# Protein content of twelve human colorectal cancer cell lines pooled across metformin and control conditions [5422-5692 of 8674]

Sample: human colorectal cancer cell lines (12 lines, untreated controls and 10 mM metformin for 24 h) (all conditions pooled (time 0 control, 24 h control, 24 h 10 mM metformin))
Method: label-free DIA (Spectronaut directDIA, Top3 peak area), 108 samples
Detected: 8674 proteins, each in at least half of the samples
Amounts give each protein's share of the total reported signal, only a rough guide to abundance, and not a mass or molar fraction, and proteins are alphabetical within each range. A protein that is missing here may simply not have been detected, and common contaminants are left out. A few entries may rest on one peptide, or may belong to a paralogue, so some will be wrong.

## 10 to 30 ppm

| Gene name | Protein id | Protein name |
| --- | --- | --- |
| ABCB10 | Q9NRK6 | ATP-binding cassette sub-family B member 10, mitochondrial |
| ADA | P00813 | Adenosine deaminase |
| AHR | P35869 | Aryl hydrocarbon receptor |
| ALAS1 | P13196 | 5-aminolevulinate synthase, non-specific, mitochondrial |
| ALKBH2 | Q6NS38 | DNA oxidative demethylase ALKBH2 |
| AMACR | Q9UHK6 | Alpha-methylacyl-CoA racemase |
| AMMECR1 | Q9Y4X0 | Nuclear protein AMMECR1 |
| ANAPC15 | P60006 | Anaphase-promoting complex subunit 15 |
| APH1A | Q96BI3 | Gamma-secretase subunit APH-1A |
| APTX | Q7Z2E3 | Aprataxin |
| ARFRP1 | Q13795 | ADP-ribosylation factor-related protein 1 |
| ARHGAP28 | Q9P2N2 | Rho GTPase-activating protein 28 |
| ARHGAP29 | Q52LW3 | Rho GTPase-activating protein 29 |
| ARHGAP5 | Q13017 | Rho GTPase-activating protein 5 |
| ARHGEF18 | Q6ZSZ5 | Rho guanine nucleotide exchange factor 18 |
| ARID3A | Q99856 | AT-rich interactive domain-containing protein 3A |
| ATP6V1F | Q16864 | V-type proton ATPase subunit F |
| B3GALT6 | Q96L58 | Beta-1,3-galactosyltransferase 6 |
| BBX | Q8WY36 | HMG box transcription factor BBX |
| BCKDK | O14874 | Branched-chain alpha-ketoacid dehydrogenase kinase |
| BCL2L15 | Q5TBC7 | Bcl-2-like protein 15 |
| BCL9L | Q86UU0 | B-cell CLL/lymphoma 9-like protein |
| BLOC1S4 | Q9NUP1 | Biogenesis of lysosome-related organelles complex 1 subunit 4 |
| BORCS6 | Q96GS4 | BLOC-1-related complex subunit 6 |
| BRD7 | Q9NPI1 | Bromodomain-containing protein 7 |
| C6orf47 | O95873 | Uncharacterized protein C6orf47 |
| CBX7 | O95931 | Chromobox protein homolog 7 |
| CCNL1 | Q9UK58 | Cyclin-L1 |
| CD302 | Q8IX05 | CD302 antigen |
| CDC20 | Q12834 | Cell division cycle protein 20 homolog |
| CDK8 | P49336 | Cyclin-dependent kinase 8 |
| CEP250 | Q9BV73 | Centrosome-associated protein CEP250 |
| CEP89 | Q96ST8 | Centrosomal protein of 89 kDa |
| CERS5 | Q8N5B7 | Ceramide synthase 5 |
| CHD8 | Q9HCK8 | Chromodomain-helicase-DNA-binding protein 8 |
| CHMP6 | Q96FZ7 | Charged multivesicular body protein 6 |
| CHURC1 | Q8WUH1 | Protein Churchill |
| CIC | Q96RK0 | Protein capicua homolog |
| CIP2A | Q8TCG1 | Protein CIP2A |
| CLCN3 | P51790 | H(+)/Cl(-) exchange transporter 3 |
| CLCN7 | P51798 | H(+)/Cl(-) exchange transporter 7 |
| CLDND1 | Q9NY35 | Claudin domain-containing protein 1 |
| CLN6 | Q9NWW5 | Ceroid-lipofuscinosis neuronal protein 6 |
| CNOT4 | O95628 | CCR4-NOT transcription complex subunit 4 |
| CNOT6L | Q96LI5 | CCR4-NOT transcription complex subunit 6-like |
| COX19 | Q49B96 | Cytochrome c oxidase assembly protein COX19 |
| CRIPT | Q9P021 | Cysteine-rich PDZ-binding protein |
| CRTAP | O75718 | Cartilage-associated protein |
| CSRP2 | Q16527 | Cysteine and glycine-rich protein 2 |
| DAPK1 | P53355 | Death-associated protein kinase 1 |
| DAXX | Q9UER7 | Death domain-associated protein 6 |
| DCAF16 | Q9NXF7 | DDB1- and CUL4-associated factor 16 |
| DCAKD | Q8WVC6 | Dephospho-CoA kinase domain-containing protein |
| DDHD2 | O94830 | Triacylglycerol hydrolase DDHD2 |
| DEPDC5 | O75140 | GATOR1 complex protein DEPDC5 |
| DERPC | P0CG12 | Decreased expression in renal and prostate cancer protein |
| DHTKD1 | Q96HY7 | 2-oxoadipate dehydrogenase complex component E1 |
| DNAJC1 | Q96KC8 | DnaJ homolog subfamily C member 1 |
| DNAJC6 | O75061 | Auxilin |
| DOCK9 | Q9BZ29 | Dedicator of cytokinesis protein 9 |
| DPH1 | Q9BZG8 | 2-(3-amino-3-carboxypropyl)histidine synthase subunit 1 |
| DPP8 | Q6V1X1 | Dipeptidyl peptidase 8 |
| DTNBP1 | Q96EV8 | Dysbindin |
| DTX2 | Q86UW9 | Probable E3 ubiquitin-protein ligase DTX2 |
| DUS2 | Q9NX74 | tRNA-dihydrouridine(20) synthase [NAD(P)+]-like |
| EAF1 | Q96JC9 | ELL-associated factor 1 |
| ECT2 | Q9H8V3 | Protein ECT2 |
| EEFSEC | P57772 | Selenocysteine-specific elongation factor |
| EFNB1 | P98172 | Ephrin-B1 |
| EHMT2 | Q96KQ7 | Histone-lysine N-methyltransferase EHMT2 |
| ELP5 | Q8TE02 | Elongator complex protein 5 |
| EML1 | O00423 | Echinoderm microtubule-associated protein-like 1 |
| EMP3 | P54852 | Epithelial membrane protein 3 |
| ENGASE | Q8NFI3 | Cytosolic endo-beta-N-acetylglucosaminidase |
| EPN2 | O95208 | Epsin-2 |
| ERCC5 | P28715 | DNA excision repair protein ERCC-5 |
| ESRRA | P11474 | Steroid hormone receptor ERR1 |
| EXD2 | Q9NVH0 | Exonuclease 3'-5' domain-containing protein 2 |
| EZH2 | Q15910 | Histone-lysine N-methyltransferase EZH2 |
| FAM136A | Q96C01 | Protein FAM136A |
| FBXO3 | Q9UK99 | F-box only protein 3 |
| FCSK | Q8N0W3 | L-fucose kinase |
| FNDC3B | Q53EP0 | Fibronectin type III domain-containing protein 3B |
| FTSJ1 | Q9UET6 | tRNA (cytidine(32)/guanosine(34)-2'-O)-methyltransferase |
| GALNT4 | Q8N4A0 | Polypeptide N-acetylgalactosaminyltransferase 4 |
| GBP4 | Q96PP9 | Guanylate-binding protein 4 |
| GINS4 | Q9BRT9 | DNA replication complex GINS protein SLD5 |
| GIT2 | Q14161 | ARF GTPase-activating protein GIT2 |
| GNPDA2 | Q8TDQ7 | Glucosamine-6-phosphate deaminase 2 |
| GPT2 | Q8TD30 | Alanine aminotransferase 2 |
| GRPEL2 | Q8TAA5 | GrpE protein homolog 2, mitochondrial |
| GTF3C6 | Q969F1 | General transcription factor 3C polypeptide 6 |
| GTPBP6 | O43824 | Putative GTP-binding protein 6 |
| HACL1 | Q9UJ83 | 2-hydroxyacyl-CoA lyase 1 |
| HDAC6 | Q9UBN7 | Protein deacetylase HDAC6 |
| HDDC2 | Q7Z4H3 | 5'-deoxynucleotidase HDDC2 |
| HEPH | Q9BQS7 | Hephaestin |
| HSD17B2 | P37059 | 17-beta-hydroxysteroid dehydrogenase type 2 |
| IFI30 | P13284 | Gamma-interferon-inducible lysosomal thiol reductase |
| IKBIP | Q70UQ0 | Inhibitor of nuclear factor kappa-B kinase-interacting protein |
| INTS1 | Q8N201 | Integrator complex subunit 1 |
| INTS7 | Q9NVH2 | Integrator complex subunit 7 |
| IQCA1 | Q86XH1 | Dynein regulatory complex protein 11 |
| ITFG1 | Q8TB96 | T-cell immunomodulatory protein |
| ITGB5 | P18084 | Integrin beta-5 |
| ITSN2 | Q9NZM3 | Intersectin-2 |
| KANSL2 | Q9H9L4 | KAT8 regulatory NSL complex subunit 2 |
| KBTBD6 | Q86V97 | Kelch repeat and BTB domain-containing protein 6 |
| KCNAB2 | Q13303 | Voltage-gated potassium channel subunit beta-2 |
| KCTD5 | Q9NXV2 | BTB/POZ domain-containing protein KCTD5 |
| KDM6A | O15550 | Lysine-specific demethylase 6A |
| KRIT1 | O00522 | Krev interaction trapped protein 1 |
| KYAT1 | Q16773 | Kynurenine--oxoglutarate transaminase 1 |
| LDHD | Q86WU2 | Probable D-lactate dehydrogenase, mitochondrial |
| LDLRAP1 | Q5SW96 | Low density lipoprotein receptor adapter protein 1 |
| LIN37 | Q96GY3 | Protein lin-37 homolog |
| LMBR1 | Q8WVP7 | Limb region 1 protein homolog |
| LRRC42 | Q9Y546 | Leucine-rich repeat-containing protein 42 |
| LRRC55 | Q6ZSA7 | Leucine-rich repeat-containing protein 55 |
| MALT1 | Q9UDY8 | Mucosa-associated lymphoid tissue lymphoma translocation protein 1 |
| MAP3K21 | Q5TCX8 | Mitogen-activated protein kinase kinase kinase 21 |
| MARK2 | Q7KZI7 | Serine/threonine-protein kinase MARK2 |
| MARK3 | P27448 | MAP/microtubule affinity-regulating kinase 3 |
| MCEE | Q96PE7 | Methylmalonyl-CoA epimerase, mitochondrial |
| MCL1 | Q07820 | Induced myeloid leukemia cell differentiation protein Mcl-1 |
| MECP2 | P51608 | Methyl-CpG-binding protein 2 |
| MED6 | O75586 | Mediator of RNA polymerase II transcription subunit 6 |
| MFGE8 | Q08431 | Lactadherin |
| MGAT5 | Q09328 | Alpha-1,6-mannosylglycoprotein 6-beta-N-acetylglucosaminyltransferase A |
| MICU2 | Q8IYU8 | Calcium uptake protein 2, mitochondrial |
| MIOS | Q9NXC5 | GATOR2 complex protein MIOS |
| MLYCD | O95822 | Malonyl-CoA decarboxylase, mitochondrial |
| MOCS2 | O96007 | Molybdopterin synthase catalytic subunit |
| MORC2 | Q9Y6X9 | ATPase MORC2 |
| MOSPD2 | Q8NHP6 | Motile sperm domain-containing protein 2 |
| MPHOSPH8 | Q99549 | M-phase phosphoprotein 8 |
| MPP2 | Q14168 | MAGUK p55 subfamily member 2 |
| MPZL2 | O60487 | Myelin protein zero-like protein 2 |
| MRM2 | Q9UI43 | rRNA methyltransferase 2, mitochondrial |
| MRPL12 | P52815 | Large ribosomal subunit protein bL12m |
| MRPS33 | Q9Y291 | Small ribosomal subunit protein mS33 |
| MT-ND1 | P03886 | NADH-ubiquinone oxidoreductase chain 1 |
| MZT2B | Q6NZ67 | Mitotic-spindle organizing protein 2B |
| NAGPA | Q9UK23 | N-acetylglucosamine-1-phosphodiester alpha-N-acetylglucosaminidase |
| NBAS | A2RRP1 | NBAS subunit of NRZ tethering complex |
| NDC80 | O14777 | Kinetochore protein NDC80 homolog |
| NDFIP1 | Q9BT67 | NEDD4 family-interacting protein 1 |
| NEMP1 | O14524 | Nuclear envelope integral membrane protein 1 |
| NF2 | P35240 | Merlin |
| NFIB | O00712 | Nuclear factor 1 B-type |
| NHEJ1 | Q9H9Q4 | Non-homologous end-joining factor 1 |
| NOL12 | Q9UGY1 | Nucleolar protein 12 |
| NT5DC2 | Q9H857 | 5'-nucleotidase domain-containing protein 2 |
| NVL | O15381 | Nuclear valosin-containing protein-like |
| OCRL | Q01968 | Inositol polyphosphate 5-phosphatase OCRL |
| OGFOD3 | Q6PK18 | 2-oxoglutarate and iron-dependent oxygenase domain-containing protein 3 |
| OTULINL | Q9NUU6 | Inactive ubiquitin thioesterase OTULINL |
| P3H2 | Q8IVL5 | Prolyl 3-hydroxylase 2 |
| PBXIP1 | Q96AQ6 | Pre-B-cell leukemia transcription factor-interacting protein 1 |
| PER1 | O15534 | Period circadian protein homolog 1 |
| PEX11B | O96011 | Peroxisomal membrane protein 11B |
| PHACTR2 | O75167 | Phosphatase and actin regulator 2 |
| PHC3 | Q8NDX5 | Polyhomeotic-like protein 3 |
| PHETA1 | Q8N4B1 | Sesquipedalian-1 |
| PHKA1 | P46020 | Phosphorylase b kinase regulatory subunit alpha, skeletal muscle isoform |
| PHKG2 | P15735 | Phosphorylase b kinase gamma catalytic chain, liver/testis isoform |
| PIK3C2A | O00443 | Phosphatidylinositol 4-phosphate 3-kinase C2 domain-containing subunit alpha |
| PIK3R1 | P27986 | Phosphatidylinositol 3-kinase regulatory subunit alpha |
| PITPNM1 | O00562 | Membrane-associated phosphatidylinositol transfer protein 1 |
| PLA2G12A | Q9BZM1 | Group XIIA secretory phospholipase A2 |
| PLAUR | Q03405 | Urokinase plasminogen activator surface receptor |
| PLEKHA1 | Q9HB21 | Pleckstrin homology domain-containing family A member 1 |
| PLLP | Q9Y342 | Plasmolipin |
| POLA1 | P09884 | DNA polymerase alpha catalytic subunit |
| POLE | Q07864 | DNA polymerase epsilon catalytic subunit A |
| POLR3A | O14802 | DNA-directed RNA polymerase III subunit RPC1 |
| POLR3D | P05423 | DNA-directed RNA polymerase III subunit RPC4 |
| POP4 | O95707 | Ribonuclease P protein subunit p29 |
| PPP2R5A | Q15172 | Serine/threonine-protein phosphatase 2A 56 kDa regulatory subunit alpha isoform |
| PRKCZ | Q05513 | Protein kinase C zeta type |
| PRPF39 | Q86UA1 | Pre-mRNA-processing factor 39 |
| PRPF40B | Q6NWY9 | Pre-mRNA-processing factor 40 homolog B |
| PRRC2B | Q5JSZ5 | Protein PRRC2B |
| PTPRJ | Q12913 | Receptor-type tyrosine-protein phosphatase eta |
| PTS | Q03393 | 6-pyruvoyl tetrahydrobiopterin synthase |
| PXMP2 | Q9NR77 | Peroxisomal membrane protein 2 |
| PYGO2 | Q9BRQ0 | Pygopus homolog 2 |
| RAB38 | P57729 | Ras-related protein Rab-38 |
| RABIF | P47224 | Guanine nucleotide exchange factor MSS4 |
| RAI14 | Q9P0K7 | Ankycorbin |
| RAPH1 | Q70E73 | Ras-associated and pleckstrin homology domains-containing protein 1 |
| REL | Q04864 | Proto-oncogene c-Rel |
| RGS3 | P49796 | Regulator of G-protein signaling 3 |
| RIF1 | Q5UIP0 | Telomere-associated protein RIF1 |
| RNF123 | Q5XPI4 | E3 ubiquitin-protein ligase RNF123 |
| RNF170 | Q96K19 | E3 ubiquitin-protein ligase RNF170 |
| RNF25 | Q96BH1 | E3 ubiquitin-protein ligase RNF25 |
| RNF31 | Q96EP0 | E3 ubiquitin-protein ligase RNF31 |
| RNF7 | Q9UBF6 | RING-box protein 2 |
| RNGTT | O60942 | mRNA-capping enzyme |
| RSRC1 | Q96IZ7 | Serine/Arginine-related protein 53 |
| RUFY2 | Q8WXA3 | RUN and FYVE domain-containing protein 2 |
| SAMD1 | Q6SPF0 | Sterile alpha motif domain-containing protein 1 |
| SAMD4B | Q5PRF9 | Protein Smaug homolog 2 |
| SCAMP1 | O15126 | Secretory carrier-associated membrane protein 1 |
| SCPEP1 | Q9HB40 | Retinoid-inducible serine carboxypeptidase |
| SFXN4 | Q6P4A7 | Sideroflexin-4 |
| SH3D19 | Q5HYK7 | SH3 domain-containing protein 19 |
| SHCBP1 | Q8NEM2 | SHC SH2 domain-binding protein 1 |
| SHROOM2 | Q13796 | Protein Shroom2 |
| SIRT3 | Q9NTG7 | NAD-dependent protein deacetylase sirtuin-3, mitochondrial |
| SLC17A5 | Q9NRA2 | Sialin |
| SLC30A9 | Q6PML9 | Proton-coupled zinc antiporter SLC30A9, mitochondrial |
| SLC35B1 | P78383 | Solute carrier family 35 member B1 |
| SLC49A4 | Q96SL1 | Solute carrier family 49 member 4 |
| SLC7A6 | Q92536 | Y+L amino acid transporter 2 |
| SLCO4A1 | Q96BD0 | Solute carrier organic anion transporter family member 4A1 |
| SMYD2 | Q9NRG4 | N-lysine methyltransferase SMYD2 |
| SNCG | O76070 | Gamma-synuclein |
| SNX15 | Q9NRS6 | Sorting nexin-15 |
| SORBS1 | Q9BX66 | Sorbin and SH3 domain-containing protein 1 |
| SORL1 | Q92673 | Sortilin-related receptor |
| SPATA20 | Q8TB22 | Spermatogenesis-associated protein 20 |
| SREK1IP1 | Q8N9Q2 | Protein SREK1IP1 |
| SSBP3 | Q9BWW4 | Single-stranded DNA-binding protein 3 |
| STEEP1 | Q9H5V9 | STING ER exit protein |
| SYNM | O15061 | Synemin |
| SYNRG | Q9UMZ2 | Synergin gamma |
| TAF1 | P21675 | Transcription initiation factor TFIID subunit 1 |
| TAMM41 | Q96BW9 | Phosphatidate cytidylyltransferase, mitochondrial |
| TARBP2 | Q15633 | RISC-loading complex subunit TARBP2 |
| TAX1BP1 | Q86VP1 | Tax1-binding protein 1 |
| TCIRG1 | Q13488 | V-type proton ATPase 116 kDa subunit a 3 |
| TESC | Q96BS2 | Calcineurin B homologous protein 3 |
| TGFB1 | P01137 | Transforming growth factor beta-1 proprotein |
| THUMPD2 | Q9BTF0 | U6 snRNA (guanine-N(2))-methyltransferase THUMPD2 |
| TMEM167B | Q9NRX6 | Protein kish-B |
| TMEM185B | Q9H7F4 | Transmembrane protein 185B |
| TMEM238 | C9JI98 | Transmembrane protein 238 |
| TMLHE | Q9NVH6 | Trimethyllysine dioxygenase, mitochondrial |
| TMT1A | Q9H8H3 | Thiol S-methyltransferase TMT1A |
| TNIP1 | Q15025 | TNFAIP3-interacting protein 1 |
| TP53I11 | O14683 | Tumor protein p53-inducible protein 11 |
| TRRAP | Q9Y4A5 | Transformation/transcription domain-associated protein |
| TSEN34 | Q9BSV6 | tRNA-splicing endonuclease subunit Sen34 |
| TUBGCP4 | Q9UGJ1 | Gamma-tubulin complex component 4 |
| TXNRD3 | Q86VQ6 | Thioredoxin reductase 3 |
| TYW5 | A2RUC4 | tRNA wybutosine-synthesizing protein 5 |
| UBE2J1 | Q9Y385 | Ubiquitin-conjugating enzyme E2 J1 |
| UBN1 | Q9NPG3 | Ubinuclein-1 |
| UBR1 | Q8IWV7 | E3 ubiquitin-protein ligase UBR1 |
| USP16 | Q9Y5T5 | Ubiquitin carboxyl-terminal hydrolase 16 |
| USP22 | Q9UPT9 | Ubiquitin carboxyl-terminal hydrolase 22 |
| USP36 | Q9P275 | Ubiquitin carboxyl-terminal hydrolase 36 |
| UXS1 | Q8NBZ7 | UDP-glucuronic acid decarboxylase 1 |
| VPS11 | Q9H270 | Vacuolar protein sorting-associated protein 11 homolog |
| WASH4P | A8MWX3 | Putative WAS protein family homolog 4 |
| WDR41 | Q9HAD4 | WD repeat-containing protein 41 |
| WDR89 | Q96FK6 | WD repeat-containing protein 89 |
| WDSUB1 | Q8N9V3 | WD repeat, SAM and U-box domain-containing protein 1 |
| WIZ | O95785 | Protein Wiz |
| XPO6 | Q96QU8 | Exportin-6 |
| YTHDC2 | Q9H6S0 | 3'-5' RNA helicase YTHDC2 |
| ZBTB43 | O43298 | Zinc finger and BTB domain-containing protein 43 |
| ZC3H7B | Q9UGR2 | Zinc finger CCCH domain-containing protein 7B |
| ZCCHC17 | Q9NP64 | Zinc finger CCHC domain-containing protein 17 |
| ZCCHC4 | Q9H5U6 | rRNA N(6)-adenosine-methyltransferase ZCCHC4 |
| ZFAND1 | Q8TCF1 | AN1-type zinc finger protein 1 |
| ZIC2 | O95409 | Zinc finger protein ZIC 2 |
| ZNF703 | Q9H7S9 | Zinc finger protein 703 |
| ZWILCH | Q9H900 | Protein zwilch homolog |